# Cbx1, Chromobox 1, Rattus norvegicus [D4A3T3]

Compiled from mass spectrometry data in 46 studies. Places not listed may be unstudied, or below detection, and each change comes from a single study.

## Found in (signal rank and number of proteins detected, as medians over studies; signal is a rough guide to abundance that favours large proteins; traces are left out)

INS-1E cells [#690 of 10000 (1 study)]
retina [#180 of 350 (1 study)]
heart primordium [#860 of 7200 (1 study)]
INS-1 cells [#720 of 5000 (1 study)]
thymus [#710 of 3800 (1 study)]
bone marrow mesenchymal stromal cells [#1300 of 7300 (1 study)]
primitive heart tube [#1500 of 7100 (1 study)]
submandibular gland [#1200 of 4700 (1 study)]
PC12 cells [#1200 of 3700 (2 studies)]
lung [#1800 of 7600 (2 studies, 1700 to 1900)]
ovary [#1200 of 2400 (1 study)]
neurointermediate lobe of pituitary [#2100 of 7400 (2 studies, 2000 to 2200)]
cardiomyocytes [#1800 of 4700 (2 studies, 1400 to 2100)]
colon [#1200 of 1800 (1 study)]
atrial cardiomyocytes [#2000 of 4400 (1 study)]
kidney [#2600 of 7300 (3 studies, 2300 to 3200)]
heart [#2100 of 4400 (7 studies, 820 to 3500)]
cerebral cortex [#2000 of 3900 (1 study)]
spinal cord [#2700 of 6900 (2 studies)]
heart left ventricle [#1900 of 3300 (3 studies, 1600 to 2400)]
testis [#2500 of 5600 (1 study)]
R28 cells [#2600 of 4200 (1 study)]
spermatids [#2600 of 4200 (1 study)]
Sertoli cells [#2700 of 4400 (1 study)]
cultured neuronal cells [#3300 of 6300 (1 study)]
hippocampus [#3900 of 8500 (2 studies, 3600 to 4100)]
spermatocytes [#2900 of 4300 (1 study)]
cortical neurons [#3000 of 4700 (1 study)]
liver [#3100 of 4600 (3 studies, 2100 to 4100)]
NR8383 cells [#4000 of 6000 (1 study)]
right atrium [#4000 of 5700 (1 study)]
frontal cortex [#4700 of 6700 (1 study)]

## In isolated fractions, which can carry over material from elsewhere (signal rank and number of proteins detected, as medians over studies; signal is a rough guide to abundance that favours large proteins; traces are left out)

INS-1E cells, nucleus [#76 of 9300 (1 study)]
INS-1E cells, membranes [#1100 of 9300 (1 study)]
INS-1E cells, cytoplasm [#1100 of 6800 (1 study)]

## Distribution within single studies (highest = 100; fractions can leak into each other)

fractions of INS-1E cells: nucleus 100, whole 7, cytoplasm 6, membranes 4

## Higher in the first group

3D spheroid culture vs 2D monolayer culture, in primary cells from DMBA-induced mammary tumours of female Wistar rats, expanded in culture: 1.9× (n=5)

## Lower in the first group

angiotumoroid (tumor cells plus microvascular fragments) vs microvascular fragment spheroid, in angiotumoroids of primary rat breast tumor cells co-cultured with adipose-derived microvascular fragments in low-attachment culture vs spheroids of rat adipose-derived microvascular fragments grown in low-attachment culture: 1.6× (n=4)
1 day of differentiation vs undifferentiated myoblasts, in membrane-enriched fraction of rat L6 myoblast cell line differentiated into myotubes: 1.4× (n=3)
3 days of differentiation vs undifferentiated myoblasts, in membrane-enriched fraction of rat L6 myoblast cell line differentiated into myotubes: 2.2× (n=3)
7-day myotubes vs undifferentiated myoblasts, in membrane-enriched fraction of rat L6 myoblast cell line differentiated into myotubes: 2× (n=3)

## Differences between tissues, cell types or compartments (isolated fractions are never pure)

cytoplasm vs total lysate, in Rattus norvegicus INS-1E cells: 1.7× lower (n=3)
membrane fraction vs total lysate, in Rattus norvegicus INS-1E cells: 2.1× lower (n=3)
nucleus vs total lysate, in Rattus norvegicus INS-1E cells: 13× higher (n=3)